**Zinc-dependent sulfurtransferase SufU (sufU), Bacillus subtilis**

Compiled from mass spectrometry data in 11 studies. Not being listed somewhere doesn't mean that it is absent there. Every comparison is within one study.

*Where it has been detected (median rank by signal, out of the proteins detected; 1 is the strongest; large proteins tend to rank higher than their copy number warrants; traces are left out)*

* cultured cells: no. 400 of 1600 (7 studies, 160 to 580)
* pellicle biofilm: no. 690 of 2500 (1 study)
* spores and germinating cells: no. 580 of 1500 (1 study)
* spores: no. 720 of 1500 (2 studies, 620 to 820)

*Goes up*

* Bacillus subtilis PY79 wild-type cells | 3% ethanol (60 min) vs untreated | 1.5x (n=3)
* Bacillus subtilis PY79 cells with clean deletion of rsbRA-rsbS and all other stressosome components | 3% ethanol (60 min) vs untreated, in stressosome deletion strain | 1.7x (n=3)
* Bacillus subtilis PY79 cells with stop codons in rsbRA and rsbS and deletion of other stressosome components | 3% ethanol (60 min) vs untreated, in rsbRA/rsbS stop-codon strain | 1.7x (n=3)

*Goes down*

* pellicle biofilm of Bacillus subtilis NCIB 3610 | 20 h vs 8 h of biofilm growth | 5.6x (n=3)
* pellicle biofilm of Bacillus subtilis NCIB 3610 | 32 h vs 8 h of biofilm growth | 7.4x (n=3)